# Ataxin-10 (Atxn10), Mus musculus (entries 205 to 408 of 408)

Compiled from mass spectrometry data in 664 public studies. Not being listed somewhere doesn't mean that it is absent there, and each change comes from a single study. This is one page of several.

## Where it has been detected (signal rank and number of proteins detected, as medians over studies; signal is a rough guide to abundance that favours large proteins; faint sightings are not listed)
- natural killer cells: rank 1900 of 4600 (2 studies, 1200 to 2700)
- subcutaneous adipose tissue: rank 2300 of 6200 (2 studies, 2200 to 2300)
- morula: rank 1700 of 3300 (1 study)
- heart left ventricle: rank 1900 of 4200 (5 studies, 900 to 2400)
- visceral adipose tissue: rank 2300 of 6300 (2 studies, 2000 to 2600)
- bone marrow-derived dendritic cells: rank 1700 of 3200 (1 study)
- skeletal muscle: rank 1800 of 3800 (5 studies, 1300 to 2500)
- heart: rank 2000 of 4400 (22 studies, middle half 1700 to 2400)
- spleen: rank 2400 of 6600 (11 studies, middle half 2200 to 2900)
- astrocytes: rank 2400 of 6800 (2 studies, 1700 to 3100)
- gastrocnemius muscle: rank 2000 of 4700 (2 studies, 1500 to 2500)
- pelvis: rank 2300 of 6100 (1 study)
- cerebrospinal fluid: rank 1600 of 2800 (1 study)
- forepaw: rank 1800 of 3500 (1 study)
- calvaria: rank 2100 of 4600 (1 study)
- glomerulus: rank 2200 of 5100 (4 studies, 1300 to 3600)
- pulmonary artery smooth muscle cells: rank 1400 of 2200 (1 study)
- colon (Mus musculus with Citrobacter rodentium): rank 2100 of 4700 (1 study)
- muscle: rank 1800 of 3500 (2 studies, 1200 to 2400)
- colon: rank 2900 of 8800 (3 studies, 2400 to 3400)
- J774A.1 cells: rank 2400 of 5900 (1 study)
- osteoclasts: rank 1800 of 3400 (1 study)
- colon epithelial cells: rank 2600 of 6800 (3 studies, 640 to 3600)
- hepatocytes: rank 2700 of 7600 (3 studies, 860 to 5100)
- soleus muscle: rank 2200 of 4900 (4 studies, 1900 to 2600)
- liver-recruited macrophages: rank 2200 of 4600 (1 study)
- Th17 cells: rank 2200 of 4600 (2 studies, 2000 to 2400)
- liver: rank 2400 of 5400 (59 studies, middle half 2000 to 2700)
- peritoneal mast cells: rank 2200 of 4700 (1 study)
- activated T cells: rank 1500 of 2300 (1 study)
- glomerular endothelial cells: rank 2100 of 4000 (1 study)
- liver sinusoidal endothelial cells: rank 2700 of 6500 (1 study)
- preosteoclasts: rank 2500 of 5600 (1 study)
- aorta: rank 2300 of 4400 (3 studies, 1300 to 2600)
- KP-1 cells: rank 2100 of 3600 (1 study)
- naive CD4+ T cells: rank 2300 of 4200 (2 studies, 1900 to 2600)
- kidney tubules: rank 2800 of 6100 (2 studies, 2400 to 3200)
- adipose tissue: rank 2900 of 6500 (1 study)
- blood myeloid cells: rank 2800 of 6000 (1 study)
- distal colon: rank 2800 of 6000 (1 study)
- fetal liver HSPCs: rank 2100 of 3300 (1 study)
- ileum: rank 2900 of 6100 (1 study)
- spleen B cells: rank 2900 of 5900 (2 studies, 2700 to 3000)
- splenic red pulp macrophages: rank 3000 of 6400 (1 study)
- proximal colon: rank 2900 of 5900 (1 study)
- brown adipose tissue: rank 3000 of 6000 (4 studies, 2400 to 3800)
- naive CD8+ T cells: rank 2700 of 4700 (2 studies, 2500 to 2900)
- right atrium: rank 2900 of 5500 (1 study)
- brain endothelial cells: rank 2900 of 5500 (3 studies, 2800 to 3100)
- left atrium: rank 2900 of 5500 (1 study)
- intestine: rank 3600 of 7800 (2 studies, 2700 to 4400)
- left ventricle: rank 2900 of 5000 (2 studies, 2600 to 3100)
- large intestine: rank 3500 of 7300 (1 study)
- dentate gyrus: rank 2800 of 4700 (1 study)
- liver endothelial cells: rank 2600 of 4100 (1 study)
- sperm: rank 2800 of 4600 (2 studies, 2600 to 2900)
- peritoneal macrophages: rank 3400 of 6800 (1 study)
- γδT17 cells: rank 3300 of 6100 (1 study)
- olfactory bulb: rank 2500 of 3600 (3 studies, 550 to 2900)
- intestinal organoids: rank 3100 of 5300 (2 studies, 2700 to 3500)
- cecum: rank 2800 of 4200 (1 study)
- Paneth cells: rank 2900 of 4600 (1 study)
- mammary xenograft tumor (Homo sapiens with Mus musculus): rank 4000 of 8100 (1 study)
- marginal zone B cells: rank 3100 of 4900 (1 study)
- peritoneal exudate cells: rank 3100 of 4700 (1 study)
- splenic marginal zone B cells: rank 3100 of 4900 (1 study)
- right ventricle: rank 3200 of 4900 (2 studies, 2900 to 3400)
- Paneth cells (Mus musculus with Salmonella enterica): rank 3100 of 4600 (1 study)
- hippocampal graft (Homo sapiens with Mus musculus): rank 4200 of 7600 (1 study)
- small intestine: rank 3900 of 6000 (2 studies, 3600 to 4200)
- intestinal epithelial cells: rank 4500 of 7300 (1 study)

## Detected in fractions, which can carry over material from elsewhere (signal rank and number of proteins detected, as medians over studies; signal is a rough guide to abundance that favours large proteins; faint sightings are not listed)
- cortical neurons, membranes: rank 250 of 2100 (1 study)
- stem cells, chromatin: rank 380 of 4300 (1 study)
- embryonic stem cells, cytosol: rank 360 of 3300 (1 study)
- E0771 LM2 cells, plasma membrane: rank 410 of 3300 (1 study)
- primary myoblasts, cytoplasm: rank 480 of 3800 (1 study)
- embryonic fibroblasts, cytoplasm: rank 340 of 2000 (1 study)
- C2C12 cells, cytoplasm: rank 660 of 6900 (1 study)
- epiblast stem cells, chromatin: rank 500 of 4000 (1 study)
- MH-S cells, extracellular vesicles: rank 530 of 4300 (1 study)
- hippocampus, cytosol: rank 800 of 7800 (1 study)
- early differentiated embryonic stem cells, chromatin: rank 590 of 4200 (1 study)
- cerebral cortex, cytosol: rank 890 of 8200 (1 study)
- pancreas, soluble fraction: rank 640 of 4000 (1 study)
- cortical neuron soma, soma: rank 780 of 5800 (1 study)
- frontal cortex, synaptosomes: rank 560 of 3000 (1 study)
- bone marrow, cytoplasm: rank 900 of 7300 (1 study)
- cortical neuron neurites, neurites: rank 720 of 4500 (1 study)
- astrocytes, culture medium: rank 630 of 3400 (1 study)
- cerebral cortex, synaptoneurosomes: rank 1100 of 8600 (1 study)
- embryonic stem cells, nucleus: rank 950 of 5400 (2 studies, 740 to 1200)
- mesothelial cells, cytosol: rank 850 of 4200 (1 study)
- embryonic stem cells, mitotic chromosomes: rank 740 of 3100 (1 study)
- pancreatic cancer cells, culture medium: rank 700 of 2800 (1 study)
- iKras PDAC cells, OOPS organic phase: rank 710 of 2800 (1 study)
- embryonic stem cells, nuclear extract: rank 720 of 2700 (1 study)
- embryonic stem cells, chromatin: rank 830 of 3500 (3 studies, 810 to 1400)
- cortical cultures, culture medium: rank 720 of 2500 (1 study)
- embryonic fibroblasts, membranes: rank 910 of 3700 (1 study)
- T-cell blasts, T-cell immunological synaptosomes: rank 900 of 3300 (1 study)
- bone marrow, membranes: rank 1600 of 8900 (1 study)
- dermal microvascular endothelial cells, extracellular vesicles: rank 980 of 3300 (1 study)
- striatum, synaptosomes: rank 1500 of 7800 (1 study)
- small intestinal epithelial cells, cytosol: rank 1300 of 4900 (1 study)
- hippocampus, synaptosomes: rank 1700 of 6400 (2 studies, 1300 to 2100)
- cerebral cortex, synaptosomes: rank 1700 of 6400 (2 studies, 1400 to 2100)
- brain microvessels, microvascular fragments: rank 2700 of 9100 (1 study)

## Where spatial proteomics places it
- cytoplasm: liver

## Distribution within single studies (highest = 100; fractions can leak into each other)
- right atrium 100, left atrium 94, right ventricle 48, left ventricle 37
- thymus 100, lung 38, spleen 32
- BV-2 cells 100, cultured microglia 42, microglia 15
- brain 100, lung 83, bone marrow 68, gonadal adipose tissue 62, down to small intestine 20
- dorsal spinal cord 100, sciatic nerve 69, dorsal root ganglion 67, paw skin 37
- fractions of neural stem cells: whole 100, cytosol 93, nucleus 23
- tectum 100, septum 90, hippocampus 77, striatum 75, down to cerebellum 45
- fractions of 4T1 cells: blebbisomes 100, large extracellular vesicles 98, small extracellular vesicles 73, 2800 g pellet 50, down to motile vesicles 35

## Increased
- primary B cells from mouse lymph nodes, activated in culture; LPS + IL-4 stimulation vs naive: 5.3x (n=3)
- primary B cells from mouse lymph nodes; activated vs naive: 7.4x (n=3)
- CD19+ B cells sorted from lymph nodes of adult C57BL/6 mice; LPS and IL-4 (24 h) vs naive: 4.8x (n=3)
- B cells purified from lymph nodes of adult C57BL/6 mice; anti-CD40 (40 h) vs naive: 2.9x (n=3)
- B cells purified from lymph nodes of adult C57BL/6 mice; anti-CD40 + IL-4 (40 h) vs naive: 4.1x (n=3)
- B cells purified from lymph nodes of adult C57BL/6 mice; anti-IgM (40 h) vs naive: 4.5x (n=3)
- B cells purified from lymph nodes of adult C57BL/6 mice; anti-IgM + anti-CD40 (40 h) vs naive: 5.4x (n=3); this study has 2 more such comparisons
- blastocysts from C57BL/6J female x PWK/PhJ male mice, cultured in vitro from 8-cell embryos vs full-grown oocytes of C57BL/6J female mice; blastocyst vs full-grown oocyte: quantified only in Blastocyst (n=2)
- cultured Kras-driven mouse cancer cells (PMXS vector control line); interferon gamma vs untreated: 1.3x (n=3)
- CD8+ T cells from wild-type mice; CD3/CD28 stimulation for 48 h vs not stimulated, Foxk1 knockout: 2.9x (n=4)
- EpCAM+ colonic epithelial cells sorted from distal colon of C57BL/6 mice; wild-type C. rodentium-attached cells (6 dpi) vs uninfected: 1.3x (n=3)
- EpCAM+ colonic epithelial cells sorted from distal colon of C57BL/6 mice; C. rodentium-attached vs non-attached cells, wild-type infection at 6 dpi: 1.6x (n=3)
- EpCAM+ colonic epithelial cells sorted from distal colon of C57BL/6 mice; C. rodentium-attached vs non-attached cells, CRM12 infection at 6 dpi: 1.6x (n=3)
- mouse embryonic fibroblasts and early iPSC colonies during reprogramming with Yamanaka factors; day 3 vs day 0 of reprogramming, CYLD-deficient: 1.7x (n=3)
- mouse E14Tg2a embryonic stem cells; serum/LIF steady state vs 2iL ground state: 2x (n=3)
- mouse E14Tg2a embryonic stem cells; epiblast-like stem cells (72 h) vs 2iL ground state: 1.8x (n=3)
- mouse E14Tg2a embryonic stem cells; 2iL to serum/LIF for 3 days vs 2iL: 2x (n=3)
- mouse E14Tg2a embryonic stem cells; 2iL to serum/LIF for 7 days vs 2iL: 2.1x (n=3)
- heart tissue of mice; heterozygous Chchd10 mutant knock-in vs wild type: 2.2x (n=4)
- heart of young mice; cardiac-specific Cox10 knockout vs wild type: 1.6x (n=5)
- NP-40 soluble fraction of left ventricles of 14-17 week old mice; Rbm20 R636Q knock-in vs wild type: 1.4x (n=6)
- kidney of adult mice; unilateral ureteral obstruction vs sham operation: 3x (n=5)
- mouse kidney medullary (KM) cells; ethanol vs untreated, in wild-type cells: 2.5x (n=3)
- mouse kidney medullary (KM) cells; ethanol vs untreated, in Bbs4 knockout cells: 2x (n=3)
- whole lenses of postnatal day 1 C57BL/6J mice; K6W-Ub transgenic vs wild type, at postnatal day 1: 1.4x (n=3)
- livers of 5-week-old HyD-LIR flox/flox mice; hepatocyte-specific HyD-LIR-Venus expression (Alb-Cre) vs HyD-LIR flox/flox control without Cre: 2.7x
- liver of LAP-tTA/tetO-MYC mice; MYC-driven hepatocellular carcinoma (MYC on) vs normal liver (MYC off): 5.7x (n=9)
- liver of mice; liver-specific Lonp1 knockout vs wild type: 1.5x (n=3)
- cytoplasmic fraction of livers from 3-month-old C57BL/6 mice; hepatocyte-specific Atg7 knockout vs control: 1.9x
- cytoplasmic fraction of livers from 3-month-old C57BL/6 mice; hepatocyte Atg7 knockout with p62 S351A vs control: 2.1x
- quiescent primary lung fibroblasts from mice, grown to confluence in culture; 32 °C vs 37 °C, both in 350 mOsm/l medium: 1.4x (n=2)
- naive CD4+ T cells purified from spleens of mice; 24 h activation with anti-CD3/CD28 vs resting, young mice: 7.9x (n=3)
- primary hepatocytes isolated from liver of adult male C57BL/6NTac mice and 2D-cultured vs liver of adult male C57BL/6NTac mice; 24 h 2D culture of primary hepatocytes vs whole liver: 1.9x (n=8)
- RAW264.7-Dox-Cas9 mouse macrophage cells with Cas9 induced by doxycycline; Psmb7 knockout vs ROSA control knockout, both stimulated with LPS: 1.6x (n=3)
- right ventricle of mice; Pkp2 conditional knockout vs control: 1.4x (n=5)
- tibialis anterior skeletal muscle of adult mice; p300/CBP double knockout (day 5) vs wild type: 1.5x (n=3)

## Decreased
- conditioned medium of lethally irradiated mouse 3T3-J2 fibroblast feeder cells; low-quality vs standard-quality feeder layer, medium at 6 h: quantified only in SQ 6 h (n=3)
- primary B cells from mouse lymph nodes; MYCi361 vs untreated, both activated: 2x (n=3)
- mouse Ba/F3 cells expressing FLT3-ITD with the insertion in the juxtamembrane domain; quizartinib (24 h) vs untreated: 1.5x (n=4)
- brain of C57BL/6J mice; 4 weeks vs 1 week of age: 2.3x (n=9)
- CD8 T cells from spleen of mice; Ant2 knockout vs wild type: quantified only in Wild type (n=5)
- conditioned Opti-MEM medium (secretome) of doxycycline-induced Cas9 mouse embryonic fibroblasts; Dmxl1 and Dmxl2 double knockout vs control sgRNA: 1.8x (n=5)
- chromatin purified by SPACE from 46C mouse embryonic stem cells; 2i + LIF medium vs serum + LIF medium: 1.6x (n=2)
- ribosome-associated proteins enriched by RAPIDASH from mouse E14 embryonic stem cells vs ribosome-containing sucrose cushion pellet from mouse E14 embryonic stem cells; RAPIDASH eluate vs sucrose cushion pellet: 2.3x (n=3)
- epididymal visceral white adipose tissue of mice; 4 weeks high-fat diet then 4 weeks chow vs 8 weeks regular chow: 2.2x (n=5)
- mouse embryonic stem cell-derived gastruloids; 72 h vs 0 h: 1.5x (n=3)
- mini-gut organoids grown from mouse Lgr5+ intestinal stem cells in Matrigel; differentiated enterocyte-like state (Wnt inhibition with IWP-2) vs crypt-like state (Wnt stimulation with CHIR99021): 3.6x (n=3)
- mini-gut organoids grown in Matrigel from mouse Lgr5+ intestinal stem cells; differentiated (Wnt inhibition, IWP-2) vs crypt-like (Wnt stimulation, CHIR99021): 3.6x (n=3)
- kidney of C57BL/6J mice; 4 weeks vs 1 week of age: 1.7x (n=10)
- cultured primary mouse mast cells; IL-4 vs untreated: 1.6x (n=4)
- cultured primary mouse mast cells; IgE and IL-4 vs untreated: 1.8x (n=4)
- matrix vesicles isolated from extracellular matrix of MC3T3-E1 mouse osteoblast cultures; day 21 vs day 7 of osteogenic differentiation: 1.4x (n=3)
- mouse embryonic fibroblast (MEF) cells; osmotic stress (sucrose 450 mosm/L, 24 h) vs control medium, both mock transfected: 2.4x (n=5)
- mouse embryonic fibroblast (MEF) cells; osmotic stress (sucrose 450 mosm/L, 24 h) vs control medium, both Bpgm knockdown: 1.8x (n=5)
- purified monocytic myeloid-derived suppressor cells differentiated ex vivo from bone marrow of C57BL/6 mice vs ex vivo differentiated bone marrow-derived myeloid cells of C57BL/6 mice cultured in B16F0-MCSF conditioned medium; monocytic MDSC vs TAM: 3.6x (n=3)
- mouse NIH-3T3 fibroblasts; valinomycin vs vehicle: 1.8x (n=3)
- mouse NIH-3T3 fibroblasts; valinomycin with oleic acid vs valinomycin alone: 2.7x (n=3)
- oocytes isolated from mouse ovaries; postnatal day 5 vs day 2: 11x (n=6)

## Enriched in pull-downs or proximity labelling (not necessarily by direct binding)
- streptavidin pull-downs of biotinylated proteins from BV-2 mouse microglia expressing TurboID alone vs streptavidin pull-downs of biotinylated proteins from untransduced BV-2 mouse microglia; TurboID-expressing cells vs untransduced cells, both with biotin and PBS: quantified only in TurboID PBS (n=3)
- Strep-Tactin pull-downs from short-term expanded primary CD4+ T cells of mice; CD5-OST pull-down vs wild-type control pull-down, anti-CD3 and anti-CD4 stimulation for 30 s: 5.4x (n=3)
- Strep-Tactin pull-downs from short-term expanded primary CD4+ T cells of mice; CD5-OST pull-down vs wild-type control pull-down, anti-CD3 and anti-CD4 stimulation for 120 s: quantified only in CD5 120 s (n=3)
- Strep-Tactin pull-downs from short-term expanded primary CD4+ T cells of mice; CD5-OST pull-down vs wild-type control pull-down, anti-CD3 and anti-CD4 stimulation for 300 s: quantified only in CD5 300 s (n=3)
- anti-FLAG pull-downs from Atg7 knockout mouse embryonic fibroblasts; ATG7(2) pull-down vs empty vector pull-down: 3.8x (n=3)
- anti-FLAG immunoprecipitates from mouse embryonic stem cells; tagged Ago2 pull-down vs untagged control: quantified only in Ago2 bait (n=3)
- anti-FLAG pull-downs from nuclear extracts of mouse P19 cells expressing Trnp1; FLAG-Trnp1 pull-down vs untagged Trnp1 control: quantified only in FLAG-Trnp1 (n=3)
- streptavidin pull-downs of APEX2-biotinylated proteins from the substantia nigra pars compacta of adult mice with Anxa1-Cre-targeted dopamine neurons; Anxa1-Cre APEX2 pull-down vs Cre-negative control, Lrrk2 G2019S vehicle: 5x (n=3)

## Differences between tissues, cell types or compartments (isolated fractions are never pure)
- extracellular vesicles from mouse 4T1 breast cancer cells; MoVes vs small EVs: 1.9x lower (n=3)
- extracellular vesicles from mouse 4T1 breast cancer cells; MoVes vs large EVs: 3.2x lower (n=3)
- Mus musculus; brain capillary fraction vs whole brain lysate: 6.7x lower (n=4)
- Mus musculus; isolated brain endothelial cells vs full brain tissue: 4.3x lower (n=4)
- Mus musculus; GFP-positive interneurons vs GFP-negative cells, both from sham mice: 2.2x higher (n=6)
- fractions of E14 mouse embryonic stem cells; nuclear extract vs cytosolic fraction: 3.5x lower (n=2)
- Mus musculus; kidney vs brain: 1.6x lower (n=2)
- heart tissue of mice; left atrium vs left ventricle: 2.5x higher (n=3)
- Mus musculus; liver vs brain: 1.7x lower (n=2)
- Mus musculus; liver vs brain: 1.6x lower (n=2)
- mouse neural stem cells; nucleus vs whole cell input: 4.3x lower (n=4)
- mouse neural stem cells; nucleus vs cytosol: 4x lower (n=4)
- Mus musculus; pDC vs cDC2: 1.6x lower (n=4)
- Mus musculus; podocytes vs endothelial cells: 1.9x higher (n=5)
- heart tissue of mice; right atrium vs right ventricle: 2x higher (n=3)
- Mus musculus T-cell blasts; exosomes vs parental cell lysate: 2.5x lower (n=3)
- Mus musculus; thymus vs spleen: 2.7x higher (n=3)

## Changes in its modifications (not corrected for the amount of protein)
- S352 phosphorylation (P28658): hippocampus of adult male C57BL/6N mice; pilocarpine-induced status epilepticus vs mock treatment, both 4 h after, diazepam given to both: 1.9x higher (n=4)
- S352 phosphorylation (P28658): hippocampus of adult male C57BL/6N mice; pilocarpine-induced status epilepticus vs mock treatment, both 24 h after, diazepam given to both: 1.4x higher (n=4)
- S430 phosphorylation (P28658): mouse Ba/F3 pro-B cells expressing JAK2; ruxolitinib and EPO vs EPO alone, wild-type JAK2: 1.8x lower (n=4)
- S430 phosphorylation (P28658): mouse Ba/F3 pro-B cells expressing JAK2 V617F; Ybx1 shRNA knockdown vs non-targeting shRNA: 2.1x higher (n=4)
- S430 phosphorylation (P28658): mouse embryonic stem cells grown in SILAC medium; etoposide (0.5 µM, 4 h) vs untreated: 5x higher (n=2)